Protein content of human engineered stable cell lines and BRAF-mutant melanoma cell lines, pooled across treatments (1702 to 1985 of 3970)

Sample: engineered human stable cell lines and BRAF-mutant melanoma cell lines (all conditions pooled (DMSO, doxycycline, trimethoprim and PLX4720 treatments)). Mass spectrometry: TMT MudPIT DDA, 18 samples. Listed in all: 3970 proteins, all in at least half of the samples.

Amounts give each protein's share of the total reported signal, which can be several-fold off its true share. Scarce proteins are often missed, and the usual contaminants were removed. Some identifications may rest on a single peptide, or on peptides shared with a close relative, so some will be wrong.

- Translin (TSN) [100 ppm]
- Protein SDA1 homolog (SDAD1) [100 ppm]
- V-type proton ATPase subunit C 1 (ATP6V1C1) [100 ppm]
- Vacuolar protein sorting-associated protein 26A (VPS26A) [100 ppm]
- Alkyldihydroxyacetonephosphate synthase, peroxisomal (AGPS) [100 ppm]
- Thymosin beta-4 (TMSB4X) [100 ppm]
- Caspase-3 (CASP3) [100 ppm]
- Ribonuclease H2 subunit A (RNASEH2A) [100 ppm]
- PRA1 family protein 3 (ARL6IP5) [100 ppm]
- Ribosome-recycling factor, mitochondrial (MRRF) [100 ppm]
- Small ribosomal subunit protein eS28 (RPS28) [100 ppm]
- Multifunctional methyltransferase subunit TRM112-like protein (TRMT112) [100 ppm]
- Rabankyrin-5 (ANKFY1) [100 ppm]
- NADH dehydrogenase [ubiquinone] 1 beta subcomplex subunit 6 (NDUFB6) [100 ppm]
- Polyglutamine-binding protein 1 (PQBP1) [100 ppm]
- Threonylcarbamoyladenosine tRNA methylthiotransferase (CDKAL1) [100 ppm]
- Nuclear pore complex protein Nup88 (NUP88) [100 ppm]
- Gamma-soluble NSF attachment protein (NAPG) [99 ppm]
- Centrosomal protein of 112 kDa (CEP112) [99 ppm]
- Zinc finger protein 318 (ZNF318) [99 ppm]
- Protein PALS2 (PALS2) [99 ppm]
- Tubulin-specific chaperone C (TBCC) [99 ppm]
- Non-selective voltage-gated ion channel VDAC3 (VDAC3) [99 ppm]
- Laminin subunit beta-1 (LAMB1) [99 ppm]
- LIM homeobox transcription factor 1-alpha (LMX1A) [99 ppm]
- Vacuolar protein sorting-associated protein VTA1 homolog (VTA1) [99 ppm]
- Casein kinase II subunit beta (CSNK2B) [99 ppm]
- ELL-associated factor 1 (EAF1) [99 ppm]
- Switch-associated protein 70 (SWAP70) [98 ppm]
- Osteoclast-stimulating factor 1 (OSTF1) [98 ppm]
- Vacuolar protein-sorting-associated protein 25 (VPS25) [98 ppm]
- UPF0449 protein C19orf25 (C19orf25) [98 ppm]
- Cyclin-dependent kinase 12 (CDK12) [98 ppm]
- Origin recognition complex subunit 2 (ORC2) [98 ppm]
- Transmembrane protein 41B (TMEM41B) [98 ppm]
- Isocitrate dehydrogenase [NAD] subunit beta, mitochondrial (IDH3B) [97 ppm]
- Small nuclear ribonucleoprotein-associated proteins B and B' (SNRPB) [97 ppm]
- Alpha-2-macroglobulin receptor-associated protein (LRPAP1) [97 ppm]
- Superkiller complex protein 3 (SKIC3) [97 ppm]
- Peroxiredoxin-5, mitochondrial (PRDX5) [97 ppm]
- Sterol-4-alpha-carboxylate 3-dehydrogenase, decarboxylating (NSDHL) [97 ppm]
- CDKN2A-interacting protein (CDKN2AIP) [97 ppm]
- Sortilin (SORT1) [97 ppm]
- D-dopachrome decarboxylase (DDT) [97 ppm]
- DnaJ homolog subfamily B member 6 (DNAJB6) [97 ppm]
- Aldo-keto reductase family 1 member B1 (AKR1B1) [97 ppm]
- Ubiquitin thioesterase otulin (OTULIN) [97 ppm]
- Heme oxygenase 1 (HMOX1) [97 ppm]
- ELKS/Rab6-interacting/CAST family member 1 (ERC1) [97 ppm]
- Ankyrin-3 (ANK3) [96 ppm]
- pre-rRNA 2'-O-ribose RNA methyltransferase FTSJ3 (FTSJ3) [96 ppm]
- COP9 signalosome complex subunit 5 (COPS5) [96 ppm]
- Transcriptional repressor protein YY1 (YY1) [96 ppm]
- RING-type E3 ubiquitin-protein ligase PPIL2 (PPIL2) [96 ppm]
- Ankyrin repeat domain-containing protein 17 (ANKRD17) [96 ppm]
- Probable cysteine--tRNA ligase, mitochondrial (CARS2) [96 ppm]
- CAAX prenyl protease 1 homolog (ZMPSTE24) [96 ppm]
- Bifunctional coenzyme A synthase (COASY) [96 ppm]
- DDB1- and CUL4-associated factor 8 (DCAF8) [96 ppm]
- Protein PRRC1 (PRRC1) [96 ppm]
- Nucleolar protein 56 (NOP56) [96 ppm]
- Translation initiation factor eIF2 assembly protein (CDC123) [96 ppm]
- Cullin-3 (CUL3) [95 ppm]
- Methyl-CpG-binding domain protein 3 (MBD3) [95 ppm]
- Insulin-like growth factor 2 mRNA-binding protein 2 (IGF2BP2) [95 ppm]
- Translation machinery-associated protein 16 (TMA16) [95 ppm]
- Spliceosome-associated protein CWC15 homolog (CWC15) [95 ppm]
- Mannosyl-oligosaccharide glucosidase (MOGS) [95 ppm]
- IST1 homolog (IST1) [95 ppm]
- Large ribosomal subunit protein mL45 (MRPL45) [95 ppm]
- Forkhead box protein K1 (FOXK1) [95 ppm]
- Disco-interacting protein 2 homolog B (DIP2B) [95 ppm]
- Ras-related protein Rab-5B (RAB5B) [95 ppm]
- Egl nine homolog 1 (EGLN1) [95 ppm]
- E3 ubiquitin-protein ligase ZNF598 (ZNF598) [95 ppm]
- Abl interactor 1 (ABI1) [94 ppm]
- Pyridoxine-5'-phosphate oxidase (PNPO) [94 ppm]
- 26S proteasome non-ATPase regulatory subunit 7 (PSMD7) [94 ppm]
- Lysine-specific demethylase 3B (KDM3B) [94 ppm]
- Mapk-regulated corepressor-interacting protein 1 (MCRIP1) [94 ppm]
- Palmitoyl-protein thioesterase 1 (PPT1) [94 ppm]
- UTP--glucose-1-phosphate uridylyltransferase (UGP2) [94 ppm]
- ATP synthase F(0) complex subunit C1, mitochondrial (ATP5MC1) [94 ppm]
- NADH dehydrogenase [ubiquinone] 1 alpha subcomplex subunit 10, mitochondrial (NDUFA10) [94 ppm]
- ATP-dependent zinc metalloprotease YME1L1 (YME1L1) [94 ppm]
- Sex comb on midleg-like protein 2 (SCML2) [94 ppm]
- Liprin-alpha-1 (PPFIA1) [94 ppm]
- Ribonuclease H2 subunit B (RNASEH2B) [94 ppm]
- GRIP and coiled-coil domain-containing protein 2 (GCC2) [94 ppm]
- Ubiquitin carboxyl-terminal hydrolase isozyme L5 (UCHL5) [94 ppm]
- Methionine adenosyltransferase 2 subunit beta (MAT2B) [94 ppm]
- Exocyst complex component 7 (EXOC7) [94 ppm]
- Actin-related protein 10 (ACTR10) [93 ppm]
- Large ribosomal subunit protein mL40 (MRPL40) [93 ppm]
- Nuclear pore complex protein Nup107 (NUP107) [93 ppm]
- Core-binding factor subunit beta (CBFB) [93 ppm]
- Glutaredoxin-related protein 5, mitochondrial (GLRX5) [93 ppm]
- Stearoyl-CoA desaturase (SCD) [93 ppm]
- ERO1-like protein alpha (ERO1A) [93 ppm]
- Nucleolar MIF4G domain-containing protein 1 (NOM1) [93 ppm]
- Arginine/serine-rich protein PNISR (PNISR) [93 ppm]
- Calcium/calmodulin-dependent protein kinase type II subunit delta (CAMK2D) [92 ppm]
- WD repeat-containing protein 5 (WDR5) [92 ppm]
- Methylthioribulose-1-phosphate dehydratase (APIP) [92 ppm]
- Coiled-coil domain-containing protein 25 (CCDC25) [92 ppm]
- Serine/threonine-protein kinase VRK1 (VRK1) [92 ppm]
- Synaptophysin-like protein 1 (SYPL1) [92 ppm]
- Malignant T-cell-amplified sequence 1 (MCTS1) [92 ppm]
- Cytoplasmic FMR1-interacting protein 1 (CYFIP1) [92 ppm]
- Thyroid receptor-interacting protein 6 (TRIP6) [91 ppm]
- Lysophospholipase-like protein 1 (LYPLAL1) [91 ppm]
- Platelet-activating factor acetylhydrolase IB subunit alpha2 (PAFAH1B2) [91 ppm]
- Mannose-6-phosphate isomerase (MPI) [91 ppm]
- OCIA domain-containing protein 1 (OCIAD1) [91 ppm]
- Thymidylate synthase (TYMS) [91 ppm]
- DnaJ homolog subfamily C member 21 (DNAJC21) [91 ppm]
- RNA-binding protein 15 (RBM15) [91 ppm]
- Pre-mRNA-splicing factor RBM22 (RBM22) [91 ppm]
- Torsin-1A-interacting protein 2 (TOR1AIP2) [91 ppm]
- Collagen alpha-1(VI) chain (COL6A1) [91 ppm]
- Serine/threonine-protein phosphatase 6 catalytic subunit (PPP6C) [91 ppm]
- Glycerol kinase 3 (GK3) [91 ppm]
- Prefoldin subunit 5 (PFDN5) [90 ppm]
- Probable ATP-dependent RNA helicase DHX37 (DHX37) [90 ppm]
- Small ribosomal subunit protein uS7m (MRPS7) [90 ppm]
- Helicase-like transcription factor (HLTF) [90 ppm]
- RAB7A-interacting MON1-CCZ1 complex subunit 1 (RIMOC1) [90 ppm]
- Ribosomal protein S6 kinase beta-1 (RPS6KB1) [90 ppm]
- Protein S100-A8 (S100A8) [90 ppm]
- Activating signal cointegrator 1 complex subunit 3 (ASCC3) [90 ppm]
- Peptidyl-prolyl cis-trans isomerase FKBP9 (FKBP9) [90 ppm]
- Neuroguidin (NGDN) [90 ppm]
- Caldesmon (CALD1) [90 ppm]
- Dynein light chain roadblock-type 1 (DYNLRB1) [90 ppm]
- Tyrosine-protein phosphatase non-receptor type 2 (PTPN2) [90 ppm]
- Tetratricopeptide repeat protein 5 (TTC5) [89 ppm]
- Sperm-associated antigen 5 (SPAG5) [89 ppm]
- Forkhead box protein O3 (FOXO3) [89 ppm]
- Transcriptional regulator QRICH1 (QRICH1) [89 ppm]
- Cytochrome c oxidase assembly factor 6 homolog (COA6) [89 ppm]
- 3'-5' exoribonuclease 1 (ERI1) [89 ppm]
- mRNA turnover protein 4 homolog (MRTO4) [89 ppm]
- NADH dehydrogenase [ubiquinone] 1 beta subcomplex subunit 8, mitochondrial (NDUFB8) [89 ppm]
- RNA exonuclease 4 (REXO4) [89 ppm]
- Golgi-specific brefeldin A-resistance guanine nucleotide exchange factor 1 (GBF1) [89 ppm]
- Ubiquinone biosynthesis protein COQ9, mitochondrial (COQ9) [89 ppm]
- Serine/threonine-protein kinase RIO1 (RIOK1) [89 ppm]
- NEDD8-activating enzyme E1 catalytic subunit (UBA3) [89 ppm]
- Dihydrolipoyllysine-residue succinyltransferase component of 2-oxoglutarate dehydrogenase complex, mitochondrial (DLST) [89 ppm]
- Serine/arginine repetitive matrix protein 1 (SRRM1) [89 ppm]
- ADP-ribosylation factor 1 (ARF1) [88 ppm]
- A-kinase anchor protein 8 (AKAP8) [88 ppm]
- Protein SCO2 homolog, mitochondrial (SCO2) [88 ppm]
- Methionine aminopeptidase 2 (METAP2) [88 ppm]
- Actin nucleation-promoting factor WASL (WASL) [88 ppm]
- Mitotic checkpoint serine/threonine-protein kinase BUB1 beta (BUB1B) [88 ppm]
- Mediator of RNA polymerase II transcription subunit 1 (MED1) [88 ppm]
- Ubiquitin carboxyl-terminal hydrolase 47 (USP47) [88 ppm]
- Unconventional myosin-Ib (MYO1B) [88 ppm]
- Fragile X messenger ribonucleoprotein 1 (FMR1) [88 ppm]
- 3-hydroxyisobutyrate dehydrogenase, mitochondrial (HIBADH) [88 ppm]
- Translocation protein SEC62 (SEC62) [88 ppm]
- Trafficking protein particle complex subunit 3 (TRAPPC3) [88 ppm]
- Aldehyde dehydrogenase family 16 member A1 (ALDH16A1) [87 ppm]
- Ras-related protein Rab-4A (RAB4A) [87 ppm]
- Leucine-rich repeat and WD repeat-containing protein 1 (LRWD1) [87 ppm]
- DNA mismatch repair protein Msh3 (MSH3) [87 ppm]
- Transforming acidic coiled-coil-containing protein 3 (TACC3) [87 ppm]
- Nuclear pore complex protein Nup160 (NUP160) [87 ppm]
- Protein disulfide-isomerase TMX3 (TMX3) [87 ppm]
- YTH domain-containing family protein 3 (YTHDF3) [87 ppm]
- ATP-dependent DNA helicase Q1 (RECQL) [87 ppm]
- Charged multivesicular body protein 1b (CHMP1B) [87 ppm]
- Proteasome subunit beta type-3 (PSMB3) [87 ppm]
- Small EDRK-rich factor 2 (SERF2) [86 ppm]
- Syntaxin-12 (STX12) [86 ppm]
- Polymerase delta-interacting protein 2 (POLDIP2) [86 ppm]
- Eukaryotic translation initiation factor 1 (EIF1) [86 ppm]
- Nipped-B-like protein (NIPBL) [86 ppm]
- Centromere protein F (CENPF) [86 ppm]
- Chronophin (PDXP) [86 ppm]
- Inositol 1,4,5-trisphosphate-gated calcium channel ITPR3 (ITPR3) [86 ppm]
- Ubiquitin-like protein 4A (UBL4A) [86 ppm]
- Cytochrome c oxidase assembly factor 3 homolog, mitochondrial (COA3) [86 ppm]
- Peptidyl-prolyl cis-trans isomerase FKBP8 (FKBP8) [86 ppm]
- Adenosine kinase (ADK) [86 ppm]
- Protein PML (PML) [85 ppm]
- Mortality factor 4-like protein 1 (MORF4L1) [85 ppm]
- NADH dehydrogenase [ubiquinone] 1 alpha subcomplex subunit 9, mitochondrial (NDUFA9) [85 ppm]
- Destrin (DSTN) [85 ppm]
- Sulfotransferase 1A4 (SULT1A4) [85 ppm]
- E3 ubiquitin-protein ligase listerin (LTN1) [85 ppm]
- Protein FAM107B (FAM107B) [85 ppm]
- Zinc finger protein 512 (ZNF512) [85 ppm]
- NOP protein chaperone 1 (NOPCHAP1) [85 ppm]
- Ras-related protein Rab-6A (RAB6A) [85 ppm]
- Cap-specific mRNA (nucleoside-2'-O-)-methyltransferase 1 (CMTR1) [85 ppm]
- SURP and G-patch domain-containing protein 1 (SUGP1) [85 ppm]
- DNA replication complex GINS protein SLD5 (GINS4) [84 ppm]
- Ribonucleases P/MRP protein subunit POP1 (POP1) [84 ppm]
- Eukaryotic translation initiation factor 3 subunit F (EIF3F) [84 ppm]
- Succinate--CoA ligase [ADP-forming] subunit beta, mitochondrial (SUCLA2) [84 ppm]
- cAMP-dependent protein kinase catalytic subunit alpha (PRKACA) [84 ppm]
- E3 ubiquitin-protein ligase ZFP91 (ZFP91) [84 ppm]
- Unconventional prefoldin RPB5 interactor 1 (URI1) [84 ppm]
- Rab GTPase-activating protein 1 (RABGAP1) [84 ppm]
- Serine hydroxymethyltransferase, cytosolic (SHMT1) [84 ppm]
- Conserved oligomeric Golgi complex subunit 3 (COG3) [84 ppm]
- Synaptojanin-2-binding protein (SYNJ2BP) [84 ppm]
- Formin-binding protein 1 (FNBP1) [84 ppm]
- B-cell receptor-associated protein 29 (BCAP29) [83 ppm]
- SAP30-binding protein (SAP30BP) [83 ppm]
- DnaJ homolog subfamily C member 11 (DNAJC11) [83 ppm]
- BRISC complex subunit Abraxas 2 (ABRAXAS2) [83 ppm]
- 26S proteasome non-ATPase regulatory subunit 8 (PSMD8) [83 ppm]
- Transcriptional activator protein Pur-alpha (PURA) [83 ppm]
- Trafficking protein particle complex subunit 6B (TRAPPC6B) [83 ppm]
- Bromodomain-containing protein 2 (BRD2) [83 ppm]
- RRP15-like protein (RRP15) [83 ppm]
- Rab GTPase-binding effector protein 1 (RABEP1) [83 ppm]
- CD151 antigen (CD151) [83 ppm]
- CYFIP-related Rac1 interactor B (CYRIB) [83 ppm]
- Xaa-Pro aminopeptidase 1 (XPNPEP1) [83 ppm]
- Tumor protein D52 (TPD52) [83 ppm]
- TBC1 domain family member 13 (TBC1D13) [83 ppm]
- ATP synthase peripheral stalk subunit b, mitochondrial (ATP5PB) [83 ppm]
- Holocytochrome c-type synthase (HCCS) [82 ppm]
- 7SK snRNA methylphosphate capping enzyme (MEPCE) [82 ppm]
- Eukaryotic translation elongation factor 1 epsilon-1 (EEF1E1) [82 ppm]
- Peptidyl-prolyl cis-trans isomerase FKBP14 (FKBP14) [82 ppm]
- RING finger protein 214 (RNF214) [82 ppm]
- Ubiquitin recognition factor in ER-associated degradation protein 1 (UFD1) [82 ppm]
- NADH dehydrogenase [ubiquinone] iron-sulfur protein 5 (NDUFS5) [82 ppm]
- Small acidic protein (SMAP) [82 ppm]
- GTP:AMP phosphotransferase AK3, mitochondrial (AK3) [82 ppm]
- Lipoamide acyltransferase component of branched-chain alpha-keto acid dehydrogenase complex, mitochondrial (DBT) [82 ppm]
- Surfeit locus protein 4 (SURF4) [82 ppm]
- Ras GTPase-activating protein-binding protein 2 (G3BP2) [82 ppm]
- RNA polymerase-associated protein RTF1 homolog (RTF1) [82 ppm]
- Kinesin-like protein KIF2C (KIF2C) [82 ppm]
- Nucleolar protein 6 (NOL6) [82 ppm]
- Ras-related protein Rab-5A (RAB5A) [81 ppm]
- Cleavage and polyadenylation specificity factor subunit 1 (CPSF1) [81 ppm]
- Phosphatidylinositol transfer protein alpha isoform (PITPNA) [81 ppm]
- Poly(A) polymerase alpha (PAPOLA) [81 ppm]
- Caspase-7 (CASP7) [81 ppm]
- Small ribosomal subunit protein mS29 (DAP3) [81 ppm]
- Zinc finger C3HC-type protein 1 (ZC3HC1) [81 ppm]
- Schlafen family member 11 (SLFN11) [81 ppm]
- Dynein light chain 2, cytoplasmic (DYNLL2) [81 ppm]
- Forkhead box protein M1 (FOXM1) [81 ppm]
- Histone H3.3 (H3-3A) [81 ppm]
- RNA-binding protein 6 (RBM6) [81 ppm]
- Elongin-C (ELOC) [81 ppm]
- Fructose-2,6-bisphosphatase TIGAR (TIGAR) [81 ppm]
- Cytosolic Fe-S cluster assembly factor NUBP2 (NUBP2) [81 ppm]
- F-box only protein 22 (FBXO22) [81 ppm]
- Large ribosomal subunit protein uL24m (MRPL24) [81 ppm]
- Rho-associated protein kinase 1 (ROCK1) [81 ppm]
- Protein XRP2 (RP2) [81 ppm]
- YTH domain-containing family protein 2 (YTHDF2) [81 ppm]
- Protein LSM12 (LSM12) [80 ppm]
- Polymerase delta-interacting protein 3 (POLDIP3) [80 ppm]
- Phosphatidylinositol 5-phosphate 4-kinase type-2 gamma (PIP4K2C) [80 ppm]
- Elongator complex protein 1 (ELP1) [80 ppm]
- Matrix-remodeling-associated protein 7 (MXRA7) [80 ppm]
- Large ribosomal subunit protein mL50 (MRPL50) [80 ppm]
- EKC/KEOPS complex subunit TP53RK (TP53RK) [80 ppm]
- Cathepsin B (CTSB) [80 ppm]
- Centrosomal protein 43 (CEP43) [80 ppm]
- Ubiquitin-like protein 5 (UBL5) [80 ppm]
- DNA-directed RNA polymerase I subunit RPA2 (POLR1B) [79 ppm]
- Histone-binding protein RBBP4 (RBBP4) [79 ppm]
- U5 small nuclear ribonucleoprotein TSSC4 (TSSC4) [79 ppm]
- CLIP-associating protein 2 (CLASP2) [79 ppm]
- Proline-serine-threonine phosphatase-interacting protein 2 (PSTPIP2) [79 ppm]
- Gem-associated protein 4 (GEMIN4) [79 ppm]
- THO complex subunit 3 (THOC3) [78 ppm]
- Serine/threonine-protein kinase N2 (PKN2) [78 ppm]
- DDB1- and CUL4-associated factor 7 (DCAF7) [78 ppm]
- Segment polarity protein dishevelled homolog DVL-2 (DVL2) [78 ppm]
- Bifunctional arginine demethylase and lysyl-hydroxylase JMJD6 (JMJD6) [78 ppm]
- Transmembrane emp24 domain-containing protein 4 (TMED4) [77 ppm]
- Nuclear pore complex protein Nup85 (NUP85) [77 ppm]